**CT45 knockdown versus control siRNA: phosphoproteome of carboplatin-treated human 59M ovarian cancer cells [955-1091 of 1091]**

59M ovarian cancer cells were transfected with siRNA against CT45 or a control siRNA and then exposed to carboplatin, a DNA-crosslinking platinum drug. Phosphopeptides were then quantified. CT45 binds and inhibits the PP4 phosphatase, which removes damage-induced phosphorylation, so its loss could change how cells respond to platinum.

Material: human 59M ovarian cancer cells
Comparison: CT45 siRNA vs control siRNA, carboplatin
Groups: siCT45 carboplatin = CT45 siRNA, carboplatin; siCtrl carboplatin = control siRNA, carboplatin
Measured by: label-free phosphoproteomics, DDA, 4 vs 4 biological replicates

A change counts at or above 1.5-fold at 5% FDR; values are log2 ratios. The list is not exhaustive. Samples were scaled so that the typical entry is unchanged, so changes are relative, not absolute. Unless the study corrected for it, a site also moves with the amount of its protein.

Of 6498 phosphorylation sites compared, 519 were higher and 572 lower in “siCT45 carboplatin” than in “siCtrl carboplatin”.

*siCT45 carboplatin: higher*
gene	site	accession	protein	log2 ratio	replicates agreeing
SRRM1	T406	Q8IYB3	Serine/arginine repetitive matrix protein 1	+0.7	4/4
AAK1	S618	Q2M2I8	AP2-associated protein kinase 1	+0.7	4/4
MARCKS	T133	P29966	Myristoylated alanine-rich C-kinase substrate	+0.7	3/3
SPAG9	S329	O60271	C-Jun-amino-terminal kinase-interacting protein 4	+0.7	3/3
SRRM1	S402	Q8IYB3	Serine/arginine repetitive matrix protein 1	+0.7	4/4
PTPN14	S594	Q15678	Tyrosine-protein phosphatase non-receptor type 14	+0.7	4/4
CDK11B	S752	P21127	Cyclin-dependent kinase 11B	+0.7	4/4
CCNK	S324	O75909	Cyclin-K	+0.7	4/4
LUZP1	S690	Q86V48	Leucine zipper protein 1	+0.7	4/4
UBQLN1	S16	Q9UMX0	Ubiquilin-1	+0.7	3/3
RRP8	S62 and/or S64	O43159	Ribosomal RNA-processing protein 8	+0.7	4/4
MARCKS	S132	P29966	Myristoylated alanine-rich C-kinase substrate	+0.7	4/4
OSBP	S382	P22059	Oxysterol-binding protein 1	+0.7	4/4
SLIRP	T101	Q9GZT3	SRA stem-loop-interacting RNA-binding protein, mitochondrial	+0.7	4/4
SRP72	S621	O76094	Signal recognition particle subunit SRP72	+0.7	4/4
SLC20A1	S265 and/or S269	Q8WUM9	Sodium-dependent phosphate transporter 1	+0.7	4/4
PAFAH1B2	S2	P68402	Platelet-activating factor acetylhydrolase IB subunit alpha2	+0.7	4/4
NDEL1	S194 and/or S198	Q9GZM8	Nuclear distribution protein nudE-like 1	+0.7	4/4
SMC1A	S360	Q14683	Structural maintenance of chromosomes protein 1A	+0.7	4/4
PHLDB2	S73	Q86SQ0	Pleckstrin homology-like domain family B member 2	+0.7	4/4
ZC3H13	S325	Q5T200	Zinc finger CCCH domain-containing protein 13	+0.7	4/4
PHLDB1	S578	Q86UU1	Pleckstrin homology-like domain family B member 1	+0.7	4/4
NUCKS1	T179	Q9H1E3	Nuclear ubiquitous casein and cyclin-dependent kinase substrate 1	+0.7	4/4
CCPG1	S186 and/or S188	Q9ULG6	Cell cycle progression protein 1	+0.7	4/4
NSMCE3	S64	Q96MG7	Non-structural maintenance of chromosomes element 3 homolog	+0.7	4/4
RFC1	S366	P35251	Replication factor C subunit 1	+0.7	4/4
GPATCH2	S115 and/or S117	Q9NW75	G patch domain-containing protein 2	+0.7	4/4
SRRM1	S389	Q8IYB3	Serine/arginine repetitive matrix protein 1	+0.7	4/4
SRRM1	S393	Q8IYB3	Serine/arginine repetitive matrix protein 1	+0.7	4/4
GTF2F1	S385	P35269	General transcription factor IIF subunit 1	+0.7	4/4
MAP1B	S1389	P46821	Microtubule-associated protein 1B	+0.7	4/4
CDCA5	S75 and/or S79	Q96FF9	Sororin	+0.7	4/4
PPP1R13L	S110	Q8WUF5	RelA-associated inhibitor	+0.7	4/4
MAP1B	T744	P46821	Microtubule-associated protein 1B	+0.7	4/4
MAP1B	S747	P46821	Microtubule-associated protein 1B	+0.7	4/4
ERCC5	T338	P28715	DNA excision repair protein ERCC-5	+0.7	3/3
WEE1	T173	P30291	Wee1-like protein kinase	+0.7	3/3
SRRM1	S874	Q8IYB3	Serine/arginine repetitive matrix protein 1	+0.7	4/4
SQSTM1	S272	Q13501	Sequestosome-1	+0.6	4/4
MAP1B	S1260	P46821	Microtubule-associated protein 1B	+0.6	4/4
BLTP3A	S1106	Q6BDS2	Bridge-like lipid transfer protein family member 3A	+0.6	4/4
DHX34	S749 and/or S750	Q14147	Probable ATP-dependent RNA helicase DHX34	+0.6	4/4
NUP153	S619	P49790	Nuclear pore complex protein Nup153	+0.6	4/4
PRRC2C	S1248	Q9Y520	Protein PRRC2C	+0.6	4/4
TP53BP1	S1426	Q12888	TP53-binding protein 1	+0.6	4/4
MAP1A	S2019	P78559	Microtubule-associated protein 1A	+0.6	4/4
SRRM2	S778	Q9UQ35	Serine/arginine repetitive matrix protein 2	+0.6	4/4
LMNA	T19	P02545	Prelamin-A/C	+0.6	4/4
EXOC1	S470	Q9NV70	Exocyst complex component 1	+0.6	4/4
CABLES1	S311 and/or S313	Q8TDN4	CDK5 and ABL1 enzyme substrate 1	+0.6	4/4
C2CD5	S293	Q86YS7	C2 domain-containing protein 5	+0.6	4/4
CDK13	S437 and/or S439	Q14004	Cyclin-dependent kinase 13	+0.6	4/4
MAP7D1	S113	Q3KQU3	MAP7 domain-containing protein 1	+0.6	4/4
MAP4K4	S855	O95819	Mitogen-activated protein kinase kinase kinase kinase 4	+0.6	4/4
MAP1A	S2022	P78559	Microtubule-associated protein 1A	+0.6	4/4
AFDN	S1779	P55196	Afadin	+0.6	4/4
SRRM1	S429	Q8IYB3	Serine/arginine repetitive matrix protein 1	+0.6	4/4
SRRM2	S994	Q9UQ35	Serine/arginine repetitive matrix protein 2	+0.6	4/4
SPAG9	S268	O60271	C-Jun-amino-terminal kinase-interacting protein 4	+0.6	4/4
CEP43	S156	O95684	Centrosomal protein 43	+0.6	4/4
MARCKS	S135	P29966	Myristoylated alanine-rich C-kinase substrate	+0.6	4/4
DBN1	S342	Q16643	Drebrin	+0.6	4/4
VIM	S56	P08670	Vimentin	+0.6	4/4
SORBS2	S298	O94875	Sorbin and SH3 domain-containing protein 2	+0.6	4/4

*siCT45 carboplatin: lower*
gene	site	accession	name	log2 ratio	replicates agreeing
FZD6	S624	O60353	Frizzled-6	-0.7	4/4
FOXK2	S170	Q01167	Forkhead box protein K2	-0.7	3/3
OSTF1	S213	Q92882	Osteoclast-stimulating factor 1	-0.7	4/4
HNRNPC	S241	P07910	Heterogeneous nuclear ribonucleoproteins C1/C2	-0.7	4/4
TOPORS	S98	Q9NS56	E3 ubiquitin-protein ligase Topors	-0.7	4/4
EIF2A	S506	Q9BY44	Eukaryotic translation initiation factor 2A	-0.7	4/4
MTCL1	T1417 and/or S1421	Q9Y4B5	Microtubule cross-linking factor 1	-0.7	4/4
LIG3	S210	P49916	DNA ligase 3	-0.7	4/4
CDK12	S423	Q9NYV4	Cyclin-dependent kinase 12	-0.7	3/3
ZC3H14	S515	Q6PJT7	Zinc finger CCCH domain-containing protein 14	-0.7	4/4
FIP1L1	S304	Q6UN15	Pre-mRNA 3'-end-processing factor FIP1	-0.7	4/4
NSUN2	S456	Q08J23	RNA cytosine C(5)-methyltransferase NSUN2	-0.7	4/4
EIF2S2	T111	P20042	Eukaryotic translation initiation factor 2 subunit 2	-0.7	4/4
CFL2	S3	Q9Y281	Cofilin-2	-0.7	4/4
YBX3	S79	P16989	Y-box-binding protein 3	-0.7	4/4
WWP2	S211	O00308	NEDD4-like E3 ubiquitin-protein ligase WWP2	-0.7	4/4
CCNYL1	S344	Q8N7R7	Cyclin-Y-like protein 1	-0.7	4/4
NCOA7	S209	Q8NI08	Nuclear receptor coactivator 7	-0.7	4/4
MECP2	S80	P51608	Methyl-CpG-binding protein 2	-0.7	4/4
CARMIL1	S968	Q5VZK9	F-actin-uncapping protein LRRC16A	-0.7	4/4
IGF2R	S2484	P11717	Cation-independent mannose-6-phosphate receptor	-0.7	4/4
ACTN1/ACTN4	S140	P12814	Alpha-actinin-1	-0.7	4/4
KRI1	S171	Q8N9T8	Protein KRI1 homolog	-0.7	4/4
AHNAK	S5841	Q09666	Neuroblast differentiation-associated protein AHNAK	-0.7	4/4
LRRC47	S520	Q8N1G4	Leucine-rich repeat-containing protein 47	-0.7	4/4
PABIR2	S119	Q7Z309	PABIR family member 2	-0.7	3/3
PABIR2	S115	Q7Z309	PABIR family member 2	-0.7	3/3
MAP3K20	S637	Q9NYL2	Mitogen-activated protein kinase kinase kinase 20	-0.7	4/4
ARHGEF7	S518	Q14155	Rho guanine nucleotide exchange factor 7	-0.7	4/4
RBM5	S624	P52756	RNA-binding protein 5	-0.7	3/3
SSB	S366	P05455	Lupus La protein	-0.7	4/4
TNKS1BP1	S494	Q9C0C2	182 kDa tankyrase-1-binding protein	-0.7	4/4
SNRNP70	S226	P08621	U1 small nuclear ribonucleoprotein 70 kDa	-0.7	4/4
PPFIBP1	S466	Q86W92	Liprin-beta-1	-0.7	4/4
KIF13B	S1381	Q9NQT8	Kinesin-like protein KIF13B	-0.7	4/4
CLASP1	S246	Q7Z460	CLIP-associating protein 1	-0.7	4/4
EIF4G3	S232	O43432	Eukaryotic translation initiation factor 4 gamma 3	-0.7	4/4
SKIC2	S256	Q15477	Superkiller complex protein 2	-0.7	4/4
ARFGEF1	S1569	Q9Y6D6	Brefeldin A-inhibited guanine nucleotide-exchange protein 1	-0.7	4/4
CTR9	S970	Q6PD62	RNA polymerase-associated protein CTR9 homolog	-0.7	4/4
RALY	S135	Q9UKM9	RNA-binding protein Raly	-0.7	4/4
TNKS1BP1	S893	Q9C0C2	182 kDa tankyrase-1-binding protein	-0.7	4/4
SMARCA4	T1423	P51532	SWI/SNF-related matrix-associated actin-dependent regulator of chromatin subfamily A member 4	-0.7	4/4
RAB11FIP5	S538	Q9BXF6	Rab11 family-interacting protein 5	-0.7	4/4
DENND4A	S1240	Q7Z401	C-myc promoter-binding protein	-0.6	4/4
BSG	S362	P35613	Basigin	-0.6	4/4
LMNA	S395	P02545	Prelamin-A/C	-0.6	4/4
SYMPK	S1259	Q92797	Symplekin	-0.6	4/4
NAV1	S808	Q8NEY1	Neuron navigator 1	-0.6	4/4
U2AF2	S2	P26368	Splicing factor U2AF 65 kDa subunit	-0.6	4/4
PTPN14	S760	Q15678	Tyrosine-protein phosphatase non-receptor type 14	-0.6	4/4
NAV1	S142	Q8NEY1	Neuron navigator 1	-0.6	4/4
EIF4B	S445	P23588	Eukaryotic translation initiation factor 4B	-0.6	4/4
MPHOSPH8	S279 and/or S284	Q99549	M-phase phosphoprotein 8	-0.6	4/4
RBM5	S621	P52756	RNA-binding protein 5	-0.6	3/3
TCF7L2	S179	Q9NQB0	Transcription factor 7-like 2	-0.6	4/4
KSR1	S569	Q8IVT5	Kinase suppressor of Ras 1	-0.6	4/4
TMEM237	S62	Q96Q45	Transmembrane protein 237	-0.6	4/4
NUP98	S653	P52948	Nuclear pore complex protein Nup98-Nup96	-0.6	3/3
NUP98	S656	P52948	Nuclear pore complex protein Nup98-Nup96	-0.6	3/3
ATP2B1	S1155	P20020	Plasma membrane calcium-transporting ATPase 1	-0.6	4/4
ROCK1	S1341	Q13464	Rho-associated protein kinase 1	-0.6	4/4
PAK2	S2	Q13177	Serine/threonine-protein kinase PAK 2	-0.6	4/4
EIF4ENIF1	S670	Q9NRA8	Eukaryotic translation initiation factor 4E transporter	-0.6	4/4
SCRIB	S1508	Q14160	Protein scribble homolog	-0.6	4/4
FKBP5	S445	Q13451	Peptidyl-prolyl cis-trans isomerase FKBP5	-0.6	4/4
COPB2	S859	P35606	Coatomer subunit beta'	-0.6	4/4
EPS15L1	S255	Q9UBC2	Epidermal growth factor receptor substrate 15-like 1	-0.6	4/4
TSC2	S939	P49815	Tuberin	-0.6	4/4
CDC42EP4	S64	Q9H3Q1	Cdc42 effector protein 4	-0.6	4/4
MTDH	S426	Q86UE4	Protein LYRIC	-0.6	4/4
AFF1	S588	P51825	AF4/FMR2 family member 1	-0.6	4/4
STX4	S117	Q12846	Syntaxin-4	-0.6	4/4